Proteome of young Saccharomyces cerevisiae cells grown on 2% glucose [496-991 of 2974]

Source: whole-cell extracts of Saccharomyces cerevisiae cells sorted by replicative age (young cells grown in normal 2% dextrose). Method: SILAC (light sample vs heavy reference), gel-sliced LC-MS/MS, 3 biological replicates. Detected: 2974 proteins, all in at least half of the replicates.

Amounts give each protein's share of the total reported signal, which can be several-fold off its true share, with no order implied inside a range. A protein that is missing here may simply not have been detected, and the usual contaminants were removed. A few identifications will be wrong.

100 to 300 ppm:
- AAP1
- ACO2
- ADE4
- ADH4
- AHA1
- AIM45
- ALD3
- ALO1
- AMD1
- APE1
- APT1
- ARC1
- ARC35
- ARG7
- ARO7
- ARP2
- ARX1
- ASP1
- ATP4
- ATP5
- BBC1
- BCP1
- BDH1
- BEM2
- BNA6
- CAJ1
- CAP1
- CAR2
- CCS1
- CDC12
- CDC42
- CDC53
- CDS1
- CHO2
- CIR1
- CIR2
- CKA2
- CKI1
- CNS1
- COY1
- CPR4
- CPR5
- CSE1
- CSR1
- CUB1
- CWH41
- CYM1
- DCS1
- DEF1
- DLD2
- DNM1
- DOA1
- DPL1
- DUT1
- ECM29
- EHT1
- EIS1
- EMC1
- EMC2
- EMG1
- EMI2
- EMP47
- ERG1
- ERG11
- ERG27
- ERO1
- ERP1
- ETR1
- ETT1
- FPR4
- FUN12
- GAD1
- GAS3
- GAS5
- GCN20
- GCV1
- GCY1
- GDA1
- GDE1
- GLO2
- GLO3
- GPD2
- GPX2
- GRX4
- GSF2
- GSH2
- GTS1
- HBS1
- HCH1
- HEK2
- HEM1
- HEM12
- HEM15
- HOM3
- HYR1
- IDH1
- IDI1
- IFA38
- IKI3
- ILV6
- IRA1
- KAP95
- KCS1
- KGD2
- KKQ8
- KRE2
- KTR1
- LAP2
- LCB2
- LEU9
- LHS1
- LSC2
- LYS1
- LYS21
- LYS4
- LYS9
- MAE1
- MAP1
- MCK1
- MDH3
- MDY2
- MEC1
- MLP1
- MNN2
- MNN5
- MRI1
- MRT4
- MSC1
- MSC7
- MTC1
- MTD1
- MTR4
- MYO5
- NAN1
- NDE1
- NIC96
- NIF3
- NIT3
- NMA111
- NMT1
- NOC2
- NPL3
- NTH1
- NUM1
- NUP133
- NUP159
- NUP192
- NUP2
- NUP82
- OCT1
- OLE1
- PAN1
- PAN5
- PAT1
- PCM1
- PCS60
- PDC6
- PDR16
- PEP1
- PFY1
- PGA3
- PGM1
- PHB1
- PHB2
- PHO13
- PHO3
- PIM1
- PMR1
- PMT1
- PMT2
- POB3
- PPT1
- PRC1
- PRE1
- PRE10
- PRE5
- PRE6
- PRE7
- PRS3
- PRS5
- PSE1
- PSY2
- PUP2
- PUT2
- QNS1
- RAS2
- RET2
- RFA1
- RFC4
- RHO1
- RIM1
- RKI1
- RKM3
- RPB4
- RPB5
- RPC40
- RPE1
- RPN3
- RPN5
- RPN8
- RPN9
- RPP1A
- RPP1B
- RPS29B
- RPT6
- RVB2
- RVS161
- RVS167
- SAM4
- SCM4
- SCT1
- SEC28
- SEC4
- SEC7
- SEM1
- SEY1
- SFA1
- SFB3
- SFH5
- SFM1
- SHS1
- SKI3
- SLY1
- SNF12
- SNU13
- SSA4
- SSB2
- SSD1
- SSE2
- SSS1
- STE23
- STO1
- SUP35
- SVF1
- SXM1
- TAO3
- TCB1
- THR1
- TIM50
- TMA108
- TOM40
- TPA1
- TPS3
- TRM3
- TUB2
- TUF1
- TUP1
- UBC1
- UBC4
- UBP15
- UBP2
- UBP6
- UFD2
- UFD4
- UGA1
- URA4
- URA6
- URA8
- USO1
- UTP9
- VAC8
- VMA10
- VMA6
- VMA8
- VPH1
- VPS13
- VTC2
- VTC4
- WBP1
- YBL036C
- YBT1
- YER156C
- YGP1
- YGR054W
- YIP3
- YJL068C
- YKL033W-A
- YKR018C
- YKR078W
- YKT6
- YLR179C
- YME1
- YMR027W
- YMR315W
- YNL247W
- YOL057W
- YPR148C
- YPT1
- YPT31
- YPT32
- YPT52
- YPT7
- ZPR1
- ZRT1

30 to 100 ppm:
- AAH1
- ACB1
- ACF2
- ACH1
- AIM17
- AIM2
- AIM29
- APE4
- ARG5,6
- ATG27
- ATP17
- BCH1
- BLM10
- BNA3
- BRE1
- BRO1
- CAP2
- CAR1
- CBF2
- CBF5
- CCP1
- CDC10
- CDC11
- CDC21
- CDC28
- CDC39
- CLC1
- CMD1
- CPR3
- CWC21
- DIP2
- DIS3
- DPH5
- DTD1
- EMC3
- EMC5
- EMW1
- ENT3
- ERG26
- ERG4
- ERG5
- ERG8
- ESS1
- EUG1
- FCY1
- FES1
- FET3
- FMP41
- FOL1
- FOL2
- GCS1
- GCV3
- GEA2
- GET4
- GRE2
- GRX1
- GRX2
- GRX3
- GTT1
- HAM1
- HEM13
- HEM14
- HEM2
- HFD1
- HGH1
- HHT1
- HMG1
- HOG1
- HPT1
- HRB1
- HRP1
- HSP31
- HXT1
- HXT7/HXT6
- INM1
- INP53
- IRC24
- ISD11
- KAP104
- KAR3
- KRE33
- LCB1
- LIP1
- LTP1
- MDJ1
- MDM38
- MEF1
- MET13
- MET5
- MET7
- MEU1
- MGE1
- MLC1
- MLP2
- MNL2
- MNN1
- MNN11
- MSH2
- MYO1
- NAP1
- NOG1
- NOP13
- NOP4
- NTE1
- NUP188
- OSH6
- OSH7
- OST1
- PBI2
- PDS5
- PDX1
- PGA2
- POM152
- PPX1
- PRE2
- PRE3
- PRI1
- PRM15
- PRP43
- PRS1
- PSP2
- PST1
- PTC2
- PUP1
- PUS7
- RAD27
- RBG2
- RCK2
- RDH54
- RDI1
- RFS1
- RHO3
- RIA1
- RIX7
- ROT2
- RPB10
- RPB11
- RPC10
- RPL14A
- RPL24B
- RPL33B
- RPL9A
- RPN10
- RPN11
- RPO31
- RPS30A/RPS30B
- RSC8
- RSP5
- SBA1
- SBH1
- SCP1
- SDO1
- SDS22
- SEC66
- SER2
- SHB17
- SHE10
- SHP1
- SIN3
- SKI2
- SMI1
- SMT3
- SNC1
- SNF1
- SOL3
- SRO9
- SRP68
- SSO1
- SSO2
- SUI1
- SWP1
- TCB2
- TDA3
- TFS1
- THO1
- TIF35
- TIM23
- TOH1
- TOM22
- TPM2
- TRM1
- TRP4
- TSC13
- TUM1
- UBA2
- UBP3
- UTR2
- VIP1
- VTC1
- YAR1
- YCF1
- YFR006W
- YGR130C
- YHM2
- YHR112C
- YHR202W
- YIL108W
- YIR035C
- YNL108C
- YPD1
- YPK1
- YTA12